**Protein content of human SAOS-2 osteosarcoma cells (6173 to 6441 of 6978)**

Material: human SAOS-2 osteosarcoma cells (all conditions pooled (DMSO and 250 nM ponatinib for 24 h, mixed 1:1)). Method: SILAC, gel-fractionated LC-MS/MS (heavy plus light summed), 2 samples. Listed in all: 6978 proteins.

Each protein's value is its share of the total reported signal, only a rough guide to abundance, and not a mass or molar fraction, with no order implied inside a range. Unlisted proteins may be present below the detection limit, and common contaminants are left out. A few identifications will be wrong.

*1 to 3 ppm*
ABL2 (Tyrosine-protein kinase ABL2); ABT1 (Activator of basal transcription 1); ADAM12 (Disintegrin and metalloproteinase domain-containing protein 12); ADAT2 (tRNA-specific adenosine deaminase 2); AFTPH (Aftiphilin); ANAPC16 (Anaphase-promoting complex subunit 16); APH1A (Gamma-secretase subunit APH-1A); ARHGAP10 (Rho GTPase-activating protein 10); ASPM (Abnormal spindle-like microcephaly-associated protein); ASTE1 (Single-strand DNA endonuclease ASTE1); ATF6B (Cyclic AMP-dependent transcription factor ATF-6 beta); B3GALNT1 (UDP-GalNAc:beta-1,3-N-acetylgalactosaminyltransferase 1); B3GNT9 (UDP-GlcNAc:betaGal beta-1,3-N-acetylglucosaminyltransferase 9); B4DH52 (General transcription factor II-I); B4GALT4 (Beta-1,4-galactosyltransferase 4); BCL2L2 (Bcl-2-like protein 2); BMPR2 (Bone morphogenetic protein receptor type-2); BRF1 (Transcription factor IIIB 90 kDa subunit); C14orf119 (Uncharacterized protein C14orf119); C2orf76 (UPF0538 protein C2orf76); C3orf33 (Protein C3orf33); CACUL1 (CDK2-associated and cullin domain-containing protein 1); CCDC106 (Coiled-coil domain-containing protein 106); CCDC149 (Coiled-coil domain-containing protein 149).
CCDC9B (Coiled-coil domain-containing protein 9B); CCM2 (Cerebral cavernous malformations 2 protein); CCNC (Cyclin-C); CCNL1 (Cyclin-L1); CD46 (Membrane cofactor protein); CDC25C (M-phase inducer phosphatase 3); CDCA3 (Cell division cycle-associated protein 3); CDH11 (Cadherin-11); CDK13 (Cyclin-dependent kinase 13); CDK2AP1/CDK2AP2 (Cyclin-dependent kinase 2-associated protein 1); CENPH (Centromere protein H); CENPK (Centromere protein K); CENPS (Centromere protein S); CEP76 (Centrosomal protein of 76 kDa); CGNL1 (Cingulin-like protein 1); CHST12 (Carbohydrate sulfotransferase 12); CKAP2L (Cytoskeleton-associated protein 2-like); CLMN (Calmin); CMTR2 (Cap-specific mRNA (nucleoside-2'-O-)-methyltransferase 2); CNBP (CCHC-type zinc finger nucleic acid binding protein); CNTNAP1 (Contactin-associated protein 1); COQ10B (Coenzyme Q-binding protein COQ10 homolog B, mitochondrial); CPE (Carboxypeptidase E); CPEB4/CPEB2 (Cytoplasmic polyadenylation element-binding protein 4).
CSDC2 (Cold shock domain-containing protein C2); CYB561A3 (Lysosomal membrane ascorbate-dependent ferrireductase CYB561A3); DAP (Death-associated protein 1); DCLK1 (Serine/threonine-protein kinase DCLK1); DCLK2 (Serine/threonine-protein kinase DCLK2); DDHD2 (Triacylglycerol hydrolase DDHD2); DHX32 (Putative pre-mRNA-splicing factor ATP-dependent RNA helicase DHX32); DMD (Dystrophin); DMWD (Dystrophia myotonica WD repeat-containing protein); DNM3 (Dynamin-3); DPH1 (2-(3-amino-3-carboxypropyl)histidine synthase subunit 1); DUT (Deoxyuridine 5'-triphosphate nucleotidohydrolase, mitochondrial); DYNLT2B (Dynein light chain Tctex-type protein 2B); E2F3 (Transcription factor E2F3); E2F4 (Transcription factor E2F4); EEPD1 (Endonuclease/exonuclease/phosphatase family domain-containing protein 1); EFHD1 (EF-hand domain-containing protein D1); EMC9 (ER membrane protein complex subunit 9); EMP3 (Epithelial membrane protein 3); EP300 (Histone acetyltransferase p300); EPB41L3 (Band 4.1-like protein 3); ERCC5 (DNA excision repair protein ERCC-5); EYA4 (Protein phosphatase EYA4); FAM168A (Protein FAM168A).
FAM171A1 (Protein FAM171A1); FAM171A2 (Protein FAM171A2); FAM219A (Protein FAM219A); FAM241A (Uncharacterized protein FAM241A); FBH1 (F-box DNA helicase 1); FBXL15 (F-box/LRR-repeat protein 15); FBXL2 (F-box/LRR-repeat protein 2); FBXO17 (F-box only protein 17); FBXO5 (F-box only protein 5); FBXW11 (F-box/WD repeat-containing protein 11); FIRRM (FIGNL1-interacting regulator of recombination and mitosis); FOXP1 (Forkhead box protein P1); FOXP4 (Forkhead box protein P4); FRA10AC1 (Protein FRA10AC1); FRMD4A (FERM domain-containing protein 4A); GFER (FAD-linked sulfhydryl oxidase ALR); GGACT (Gamma-glutamylaminecyclotransferase); GGNBP2 (Gametogenetin-binding protein 2); GGPS1 (Geranylgeranyl pyrophosphate synthase); GIPC3 (PDZ domain-containing protein GIPC3); GNPTG (N-acetylglucosamine-1-phosphotransferase subunit gamma); HACD1 (Very-long-chain (3R)-3-hydroxyacyl-CoA dehydratase 1); HDDC3 (Guanosine-3',5'-bis(diphosphate) 3'-pyrophosphohydrolase MESH1); HGFAC (Hepatocyte growth factor activator serine protease).
HIRIP3 (HIRA-interacting protein 3); HMG20B (SWI/SNF-related matrix-associated actin-dependent regulator of chromatin subfamily E member 1-related); HOMER2 (Homer protein homolog 2); HSCB (Iron-sulfur cluster co-chaperone protein HscB); ICAM5 (Intercellular adhesion molecule 5); ICE2 (Little elongation complex subunit 2); IL31RA (Interleukin-31 receptor subunit alpha); IMMP2L (Mitochondrial inner membrane protease subunit 2); INIP (SOSS complex subunit C); INPP5K (Inositol polyphosphate 5-phosphatase K); INTS15 (Integrator complex subunit 15); IQCB1 (IQ calmodulin-binding motif-containing protein 1); IQCJ-SCHIP1 (Schwannomin-interacting protein 1); IQSEC2 (IQ motif and SEC7 domain-containing protein 2); ISCA2 (Iron-sulfur cluster assembly 2 homolog, mitochondrial); ITGB3 (Integrin beta-3); IVL (Involucrin); JADE3 (Protein Jade-3); JMJD1C (Probable JmjC domain-containing histone demethylation protein 2C); KALRN (Kalirin); KCNAB2 (Voltage-gated potassium channel subunit beta-2); KIAA0513 (Uncharacterized protein KIAA0513); KIAA1549 (UPF0606 protein KIAA1549); KIF18A (Kinesin-like protein KIF18A).
KLHL26 (Kelch-like protein 26); KMT2D (Histone-lysine N-methyltransferase 2D); KXD1 (KxDL motif-containing protein 1); L3MBTL2 (Lethal(3)malignant brain tumor-like protein 2); LDAF1 (Lipid droplet assembly factor 1); LENG9 (Leukocyte receptor cluster member 9); LETMD1 (LETM1 domain-containing protein 1); LIMK1 (LIM domain kinase 1); LIN37 (Protein lin-37 homolog); LMO4 (LIM domain transcription factor LMO4); LRRC58 (Leucine-rich repeat-containing protein 58); LRRFIP2 (Leucine-rich repeat flightless-interacting protein 2); LSM10 (U7 snRNA-associated Sm-like protein LSm10); LZTR1 (Leucine-zipper-like transcriptional regulator 1); MAGEB1 (Melanoma-associated antigen B1); MAP2K7 (Dual specificity mitogen-activated protein kinase kinase 7); MAP3K6 (Mitogen-activated protein kinase kinase kinase 6); MBTPS1 (Membrane-bound transcription factor site-1 protease); MEF2C (Myocyte-specific enhancer factor 2C); METAP1D (Methionine aminopeptidase 1D, mitochondrial); METTL25 (Probable methyltransferase-like protein 25); METTL2B (tRNA N(3)-cytidine methyltransferase METTL2B); MFSD3 (Major facilitator superfamily domain-containing protein 3); MIDEAS (Mitotic deacetylase-associated SANT domain protein).
MON1A (Vacuolar fusion protein MON1 homolog A); MRS2 (Magnesium transporter MRS2 homolog, mitochondrial); MRTFA (Myocardin-related transcription factor A); MTF2 (Metal-response element-binding transcription factor 2); MYO10 (Unconventional myosin-X); NAA40 (N-alpha-acetyltransferase 40); NAB1 (NGFI-A-binding protein 1); NABP1 (SOSS complex subunit B2); NARF (Nuclear prelamin A recognition factor); NAT9 (Alpha/beta-tubulin-N-acetyltransferase 9); NCKAP5L (Nck-associated protein 5-like); NCOA7 (Nuclear receptor coactivator 7); NDFIP1 (NEDD4 family-interacting protein 1); NDOR1 (NADPH-dependent diflavin oxidoreductase 1); NFKBIE (NF-kappa-B inhibitor epsilon); NFRKB (Nuclear factor related to kappa-B-binding protein); NKIRAS1 (NF-kappa-B inhibitor-interacting Ras-like protein 1); NMRAL1 (NmrA-like family domain-containing protein 1); NOP53 (Ribosome biogenesis protein NOP53); NOPCHAP1 (NOP protein chaperone 1); NTRK3 (NT-3 growth factor receptor); PACS2 (Phosphofurin acidic cluster sorting protein 2); PARVB (Beta-parvin); PATJ (InaD-like protein).
PCTP (Phosphatidylcholine transfer protein); PDCD7 (Programmed cell death protein 7); PEX12 (Peroxisome assembly protein 12); PEX26 (Peroxisome assembly protein 26); PHKA2 (Phosphorylase b kinase regulatory subunit alpha, liver isoform); PIAS2 (E3 SUMO-protein ligase PIAS2); PIK3CB (Phosphatidylinositol 4,5-bisphosphate 3-kinase catalytic subunit beta isoform); PITX2/PITX3/PITX1 (Pituitary homeobox 2); PJA1 (E3 ubiquitin-protein ligase Praja-1); PKNOX1 (Homeobox protein PKNOX1); PLXNA2 (Plexin-A2); PRADC1 (Protease-associated domain-containing protein 1); PTGR3 (Prostaglandin reductase 3); PYGO2 (Pygopus homolog 2); RAB15 (Ras-related protein Rab-15); RAD51AP1 (RAD51-associated protein 1); RAD51C (DNA repair protein RAD51 homolog 3); RANBP3 (Ran-binding protein 3); RBCK1 (RanBP-type and C3HC4-type zinc finger-containing protein 1); RBMS2 (RNA-binding motif, single-stranded-interacting protein 2); RMDN2 (Regulator of microtubule dynamics protein 2); RNF121 (E3 ubiquitin ligase RNF121); RNF170 (E3 ubiquitin-protein ligase RNF170); RPUSD4 (Pseudouridylate synthase RPUSD4, mitochondrial).
RREB1 (Ras-responsive element-binding protein 1); RRP36 (Ribosomal RNA processing protein 36 homolog); S100A8 (Protein S100-A8); SDCBP (Syntenin-1); SEMA4B (Semaphorin-4B); SENP6 (Sentrin-specific protease 6); SEPTIN3 (Neuronal-specific septin-3); SGCD (Delta-sarcoglycan); SH2B2 (SH2B adapter protein 2); SHROOM1 (Protein Shroom1); SHROOM3 (Protein Shroom3); SIDT2 (SID1 transmembrane family member 2); SIK2 (Serine/threonine-protein kinase SIK2); SIPA1L3 (Signal-induced proliferation-associated 1-like protein 3); SIRT5 (NAD-dependent protein deacylase sirtuin-5, mitochondrial); SLC15A4 (Solute carrier family 15 member 4); SLC2A10 (Solute carrier family 2, facilitated glucose transporter member 10); SLC35F2 (Solute carrier family 35 member F2); SMG7 (Nonsense-mediated mRNA decay factor SMG7); SNX11 (Sorting nexin-11); SNX33 (Sorting nexin-33); SPAG1 (Sperm-associated antigen 1); SPATA33 (Spermatogenesis-associated protein 33); SPTY2D1 (Protein SPT2 homolog).
SRGAP1 (SLIT-ROBO Rho GTPase-activating protein 1); SSH3 (Protein phosphatase Slingshot homolog 3); STARD4 (StAR-related lipid transfer protein 4); STK17B (Serine/threonine-protein kinase 17B); STON1 (Stonin-1); STX3 (Syntaxin-3); STYX (Serine/threonine/tyrosine-interacting protein); TAB3 (TGF-beta-activated kinase 1 and MAP3K7-binding protein 3); TADA3 (Transcriptional adapter 3); TBC1D8B (TBC1 domain family member 8B); TBCK (TBC domain-containing protein kinase-like protein); TBX3 (T-box transcription factor TBX3); TCF12 (Transcription factor 12); TFE3 (Transcription factor E3); THAP3 (THAP domain-containing protein 3); TIFA (TRAF-interacting protein with FHA domain-containing protein A); TIMM10B (Mitochondrial import inner membrane translocase subunit Tim10 B); TMEM131L (Transmembrane protein 131-like); TMEM231 (Transmembrane protein 231); TMEM39B (Transmembrane protein 39B); TNC (Tenascin); TNFAIP8L3 (Tumor necrosis factor alpha-induced protein 8-like protein 3); TPST2 (Protein-tyrosine sulfotransferase 2); TRAF3 (TNF receptor-associated factor 3).
TRIM33 (E3 ubiquitin-protein ligase TRIM33); TRMU (Mitochondrial tRNA-specific 2-thiouridylase 1); TTC19 (Tetratricopeptide repeat protein 19, mitochondrial); TTL (Tubulin--tyrosine ligase); TUSC3 (Dolichyl-diphosphooligosaccharide--protein glycosyltransferase subunit TUSC3); UBAP2L (Ubiquitin-associated protein 2-like); UBE2E3 (Ubiquitin-conjugating enzyme E2 E3); UBE2F (NEDD8-conjugating enzyme UBE2F); UBTD1 (Ubiquitin domain-containing protein 1); UNC5B (Netrin receptor UNC5B); UPRT (Uracil phosphoribosyltransferase homolog); UTP6 (U3 small nucleolar RNA-associated protein 6 homolog); WASHC2C (WASH complex subunit 2C); WDR35 (WD repeat-containing protein 35); WDR54 (WD repeat-containing protein 54); WDR91 (WD repeat-containing protein 91); WNK3 (Serine/threonine-protein kinase WNK3); WNT11 (Protein Wnt-11); YBEY (Endoribonuclease YbeY); ZBTB40 (Zinc finger and BTB domain-containing protein 40); ZFP62 (Zinc finger protein 62 homolog); ZMIZ1 (Zinc finger MIZ domain-containing protein 1); ZNF131 (Zinc finger protein 131); ZNF184 (Zinc finger protein 184).
ZNF384 (Zinc finger protein 384); ZNF511 (Zinc finger protein 511); ZNF655 (Zinc finger protein 655); ZNF830 (Zinc finger protein 830); ZNG1A/ZNG1C/ZNG1B/… (Zinc-regulated GTPase metalloprotein activator 1A).